Protein content of small extracellular vesicles from human MDA-MB-231 breast cancer cells [1-417 of 2088]

Small extracellular vesicles, including exosomes, are membrane-bound particles released by cells that carry proteins from their cell of origin. Here, vesicles were collected from the culture medium of MDA-MB-231, a highly metastatic triple-negative human breast cancer cell line, and their proteins measured by label-free mass spectrometry. Such vesicles are studied as potential sources of circulating cancer biomarkers.

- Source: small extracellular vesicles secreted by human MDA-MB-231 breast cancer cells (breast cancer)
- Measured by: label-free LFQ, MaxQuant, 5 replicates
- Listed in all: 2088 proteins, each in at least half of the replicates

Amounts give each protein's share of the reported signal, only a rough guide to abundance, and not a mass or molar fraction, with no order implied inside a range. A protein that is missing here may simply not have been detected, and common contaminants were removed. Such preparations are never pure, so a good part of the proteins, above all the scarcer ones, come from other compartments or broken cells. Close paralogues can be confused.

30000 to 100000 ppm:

| Symbol | Protein id |
| --- | --- |
| ACTG1 | P63261 |

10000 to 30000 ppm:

| Gene name | Accession |
| --- | --- |
| ACTA1/ACTC1/ACTA2/… | P68133 |
| ANXA2 | P07355 |
| CD151 | P48509 |
| EDIL3 | O43854 |
| ENO1 | P06733 |
| GAPDH | P04406 |
| HLA-A | P04439 |
| ITGA3 | P26006 |
| ITGB1 | P05556 |
| MFGE8 | Q08431 |
| S100A6 | P06703 |

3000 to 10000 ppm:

| Symbol | Accession |
| --- | --- |
| ACTB | P60709 |
| AGRN | O00468 |
| ALDOA | P04075 |
| ANXA1 | P04083 |
| ANXA5 | P08758 |
| ATP1A1 | P05023 |
| B2M | P61769 |
| BASP1 | P80723 |
| BSG | P35613 |
| CALM3/CALM2/CALM1 | P0DP25 |
| CD44 | P16070 |
| CD59 | P13987 |
| CD9 | P21926 |
| CFL1 | P23528 |
| CLIC1 | O00299 |
| CLTC | Q00610 |
| COL18A1 | P39060 |
| EEF1A1 | P68104 |
| FN1 | P02751 |
| GNAI2 | P04899 |
| GNB1 | P62873 |
| GNG12 | Q9UBI6 |
| H2AC18/H2AC11/H2AC7/… | Q6FI13 |
| H2BC3/H2BC21/H2BC17/… | P33778 |
| H3C15 | Q71DI3 |
| H4C1 | P62805 |
| HSP90AB1 | P08238 |
| HSPA8 | P11142 |
| HSPG2 | P98160 |
| ITGA2 | P17301 |
| LDHA | P00338 |
| LGALS1 | P09382 |
| MARCKS | P29966 |
| MSN | P26038 |
| NT5E | P21589 |
| PFN1 | P07737 |
| PGK1 | P00558 |
| PKM | P14618 |
| PPIA | P62937 |
| PRDX1 | Q06830 |
| RAB6A | P20340 |
| RAC1 | P63000 |
| ROCK2 | O75116 |
| RPS27A/UBA52 | P62979 |
| S100A10 | P60903 |
| SLC16A3 | O15427 |
| TPI1 | P60174 |
| TUBA1B | P68363 |
| TUBB4B | P68371 |
| TUBB8 | Q3ZCM7 |
| VIM | P08670 |
| YWHAE | P62258 |
| YWHAZ | P63104 |

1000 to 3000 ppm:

| Gene | Accession |
| --- | --- |
| ACTN4 | O43707 |
| ADGRE5 | P48960 |
| AHNAK | Q09666 |
| ANXA6 | P08133 |
| ARF1/ARF3 | P84077 |
| ARF6 | P62330 |
| ARHGDIA | P52565 |
| ATP1B1 | P05026 |
| ATP2B4 | P23634 |
| B4DKV4 | B4DKV4 |
| B4DVJ0 | B4DVJ0 |
| B7Z992 | B7Z992 |
| CAP1 | Q01518 |
| CAPG | P40121 |
| CAPNS1 | P04632 |
| CCN1 | O00622 |
| CD47 | Q08722 |
| CD55 | P08174 |
| CD58 | P19256 |
| CD63 | P08962 |
| CD81 | P60033 |
| CDCP1 | Q9H5V8 |
| CLIC4 | Q9Y696 |
| COL5A1 | P20908 |
| COL6A3 | P12111 |
| CSE1L | P55060 |
| CYBRD1 | Q53TN4 |
| DKFZp686J1372 | Q5HYB6 |
| DST | Q03001 |
| DSTN | P60981 |
| EGFR | P00533 |
| EHD1 | Q9H4M9 |
| EIF5A/EIF5AL1/EIF5A2 | P63241 |
| EPHA2 | P29317 |
| EZR | P15311 |
| F3 | P13726 |
| FKBP1A | P62942 |
| FLNA | Q60FE5 |
| FLNB | O75369 |
| FLOT1 | O75955 |
| GDI2 | P50395 |
| GNA11 | P29992 |
| GNA13 | Q14344 |
| GNAI3 | P08754 |
| GNAS | Q5JWF2 |
| GNB2 | P62879 |
| GNB4 | Q9HAV0 |
| GNG5 | P63218 |
| GSTP1 | P09211 |
| H2BC9/H2BC15/H2BC4/… | Q93079 |
| HLA-B | P01889 |
| HLA-DRB1 | P01911 |
| HSP90AA1 | P07900 |
| HSPA1A/HSPA1B | P0DMV8 |
| ICAM1 | Q5NKV8 |
| ITGA6 | A0A8C8KBL6 |
| ITGAV | P06756 |
| ITGB4 | P16144 |
| LAMA5 | O15230 |
| LAMB1 | P07942 |
| LAMB2 | P55268 |
| LAMC1 | P11047 |
| LDHB | P07195 |
| LGALS3BP | Q08380 |
| LOXL2 | Q9Y4K0 |
| MARCKSL1 | P49006 |
| MDH1 | P40925 |
| MELTF | P08582 |
| MIF | P14174 |
| MVP | Q14764 |
| MYADM | Q96S97 |
| MYH9 | P35579 |
| MYL6 | P60660 |
| MYO1C | O00159 |
| NDRG1 | Q92597 |
| NIBAN2 | Q96TA1 |
| NME2 | P22392 |
| PGAM1 | P18669 |
| PODXL | O00592 |
| PRDX2 | P32119 |
| PRDX6 | P30041 |
| PTX3 | P26022 |
| RAB10 | P61026 |
| RAB11A | P62491 |
| RAB1B | Q9H0U4 |
| RAB5C | P51148 |
| RAC2 | P15153 |
| RALA | P11233 |
| RALB | P11234 |
| RAP1B/RAP1BL | P61224 |
| RFTN1 | Q14699 |
| RHOA | P61586 |
| RHOC | P08134 |
| RHOG | P84095 |
| RRAS | P10301 |
| RRAS2 | P62070 |
| S100A11 | P31949 |
| S100A4 | P26447 |
| SDCBP | O00560 |
| SLC1A5 | Q15758 |
| SLC2A1 | P11166 |
| SLC3A2 | P08195 |
| TACSTD2 | P09758 |
| TAGLN2 | P37802 |
| TGM2 | P21980 |
| TINAGL1 | Q9GZM7 |
| TUBB | P07437 |
| TXN | P10599 |
| VAT1 | Q99536 |
| WDR1 | O75083 |
| YWHAB | P31946 |
| YWHAG | P61981 |
| YWHAQ | P27348 |

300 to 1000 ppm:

| Gene | Accession |
| --- | --- |
| A0A1W2PNV4 | A0A1W2PNV4 |
| ACLY | P53396 |
| ACSL4 | O60488 |
| ACTN1 | P12814 |
| ACTR2 | P61160 |
| ACTR3 | P61158 |
| ADAM10 | O14672 |
| AHCY | P23526 |
| AIMP1 | Q12904 |
| AKR1B1 | P15121 |
| ALDOC | P09972 |
| ANXA11 | P50995 |
| ANXA3 | P12429 |
| ANXA4 | P09525 |
| ANXA7 | P20073 |
| AP2B1 | P63010 |
| AP3B1 | O00203 |
| APLP2 | Q06481 |
| APP | P05067 |
| ARF4 | P18085 |
| ARPC2 | O15144 |
| ARPC4 | P59998 |
| ARPC5 | O15511 |
| ATP1B3 | P54709 |
| ATP2B1 | P20020 |
| B2RCM3 | B2RCM3 |
| B4E1R7 | B4E1R7 |
| BANF1 | O75531 |
| BST2 | Q10589 |
| C3 | P01024 |
| CAB39 | Q9Y376 |
| CALR | P27797 |
| CANX | P27824 |
| CAPZA1 | P52907 |
| CAPZB | P47756 |
| CASK | A0A2U3TZM4 |
| CAV1 | Q03135 |
| CCT2 | P78371 |
| CCT3 | P49368 |
| CCT4 | P50991 |
| CCT6A | P40227 |
| CCT8 | P50990 |
| CD82 | P27701 |
| CDC42 | P60953 |
| CDH1 | P12830 |
| CHMP2A | O43633 |
| CHMP4B | Q9H444 |
| CLTA | P09496 |
| CNP | P09543 |
| COL6A1 | P12109 |
| COL6A2 | P12110 |
| COL7A1 | Q02388 |
| CORO1C | Q9ULV4 |
| COTL1 | Q14019 |
| CPNE1 | Q99829 |
| CPNE3 | O75131 |
| CSTB | P04080 |
| CTNNA1 | P35221 |
| CTNNB1 | P35222 |
| CTNND1 | O60716 |
| CYRIB | Q9NUQ9 |
| DLG1 | A0A590UJ08 |
| DNAJC5 | Q9H3Z4 |
| DPYSL2 | Q16555 |
| ECE1 | P42892 |
| EEF1B2 | P24534 |
| EEF1D | P29692 |
| EEF1G | P26641 |
| EEF2 | P13639 |
| EHD2 | Q9NZN4 |
| EHD4 | Q9H223 |
| EIF3H | O15372 |
| EIF4A1 | P60842 |
| EIF6 | P56537 |
| ENPP1 | P22413 |
| EPHB2 | P29323 |
| FASN | P49327 |
| FDPS | P14324 |
| FERMT2 | Q96AC1 |
| FMNL1 | O95466 |
| FTH1 | P02794 |
| G6PD | P11413 |
| GART | P22102 |
| GDI1 | P31150 |
| GLO1 | Q04760 |
| GLOD4 | Q9HC38 |
| GNA15 | P30679 |
| GNAO1 | P09471 |
| GNAQ | P50148 |
| GOLGA7 | Q7Z5G4 |
| GPRC5A | Q8NFJ5 |
| GSTM3 | P21266 |
| GSTO1 | P78417 |
| HADH | Q16836 |
| HINT1 | P49773 |
| HLA-DRA | P01903 |
| HRAS | P01112 |
| HSP90B1 | P14625 |
| HSPA4 | P34932 |
| HSPA5 | P11021 |
| HSPB1 | P04792 |
| IGFBP3 | P17936 |
| IGFBP7 | Q16270 |
| IMPDH2 | P12268 |
| IMUP | Q9GZP8 |
| IQGAP1 | P46940 |
| ITGA5 | P08648 |
| ITGB3 | P05106 |
| ITGB5 | P18084 |
| JUP | P14923 |
| KPNB1 | Q14974 |
| KRAS | P01116 |
| LAMP1 | P11279 |
| LASP1 | Q14847 |
| LGALS3 | P17931 |
| LIN7C | Q9NUP9 |
| LMNA | P02545 |
| LOXL4 | Q96JB6 |
| MEAK7 | Q6P9B6 |
| MOB1A | Q9H8S9 |
| MT2A | P02795 |
| MUC1 | P15941 |
| MUC5AC | P98088 |
| MYL12B/MYL12A/MYL9 | O14950 |
| MYOF | Q9NZM1 |
| NAMPT | P43490 |
| NAP1L1 | P55209 |
| NCSTN | Q92542 |
| NHERF2 | Q15599 |
| NIBAN1 | Q9BZQ8 |
| NNMT | P40261 |
| NPEPPS | P55786 |
| NPTN | Q9Y639 |
| NUDC | Q9Y266 |
| PAICS | P22234 |
| PARK7 | Q99497 |
| PCBP1 | Q15365 |
| PDCD6IP | Q8WUM4 |
| PEBP1 | P30086 |
| PFKP | Q01813 |
| PGLS | O95336 |
| PGM1 | P36871 |
| PLAUR | Q03405 |
| PLEC | Q15149 |
| PLIN3 | O60664 |
| PLS3 | P13797 |
| PLXNB2 | O15031 |
| PPA1 | Q15181 |
| PPP1CA | P62136 |
| PPP2R1A | P30153 |
| PRDX5 | P30044 |
| PSMA1 | P25786 |
| PSMA3 | P25788 |
| PSMA5 | P28066 |
| PSMA6 | P60900 |
| PSMA7 | O14818 |
| PSMB1 | P20618 |
| PTGES3 | Q15185 |
| PTPRJ | Q12913 |
| PVR | P15151 |
| PYGB | P11216 |
| Q59F20 | Q59F20 |
| RAB13 | P51153 |
| RAB14 | P61106 |
| RAB1A | P62820 |
| RAB35 | Q15286 |
| RAB7A | P51149 |
| RAB8A | P61006 |
| RAN | P62826 |
| RAP1A | P62834 |
| RAP2B | P61225 |
| RNH1 | P13489 |
| RP2 | O75695 |
| RPL11 | P62913 |
| RPL12 | P30050 |
| RPL15 | P61313 |
| RPL18 | Q07020 |
| RPL23 | P62829 |
| RPLP0/RPLP0P6 | P05388 |
| RPLP2 | P05387 |
| RPS14 | P62263 |
| RPS18 | P62269 |
| RPS26/RPS26P11 | P62854 |
| RPS3 | P23396 |
| RPS3A | P61247 |
| RPS6 | P62753 |
| RPS8 | P62241 |
| RPS9 | P46781 |
| RPSA/RPSA2 | P08865 |
| RTN4 | Q9NQC3 |
| S100A16 | Q96FQ6 |
| S100A2 | P29034 |
| S100A8 | P05109 |
| S100A9 | P06702 |
| SCAMP4 | Q969E2 |
| SEC31A | O94979 |
| SEPTIN11 | Q9NVA2 |
| SEPTIN2 | Q15019 |
| SEPTIN7 | Q16181 |
| SEPTIN9 | Q9UHD8 |
| SERPINB1 | P30740 |
| SERPINB6 | P35237 |
| SERPINB9 | P50453 |
| SFN | P31947 |
| SH3BGRL3 | Q9H299 |
| SLC29A1 | Q99808 |
| SLC31A1 | O15431 |
| SLC43A3 | Q8NBI5 |
| SLC44A2 | A0A024R798 |
| SLC7A5 | Q01650 |
| SNAP23 | O00161 |
| SOD3 | P08294 |
| ST13/ST13P5/ST13P4 | P50502 |
| STIP1 | P31948 |
| STOM | P27105 |
| STX4 | Q12846 |
| SUMO2 | P61956 |
| TARS1 | P26639 |
| TBCA | O75347 |
| TFRC | P02786 |
| TIMP3 | P35625 |
| TKT | P29401 |
| TLN1 | Q9Y490 |
| TMSB4X | P62328 |
| TNC | Q4LE33 |
| TPM4 | P67936 |
| TPT1 | P13693 |
| TSPAN15 | O95858 |
| TUBA1C | Q9BQE3 |
| UBA1 | P22314 |
| UBE2N | P61088 |
| UBE2V1 | Q13404 |
| VAMP3/VAMP2 | Q15836 |
| VAMP8 | Q9BV40 |
| VCL | P18206 |
| VCP | P55072 |
| VWA1 | Q6PCB0 |
| YES1 | P07947 |
| YWHAH | Q04917 |

EDIL3 and lactadherin (MFGE8) rank near the top. Both are secreted proteins that bind phosphatidylserine on vesicle surfaces. Integrins beta-1 and alpha-3, the tetraspanins CD151 and CD9, and CD44 are also abundant, as are basement-membrane proteins such as agrin, perlecan (HSPG2) and collagen XVIII. Histones are detected too, and these can associate with vesicle preparations.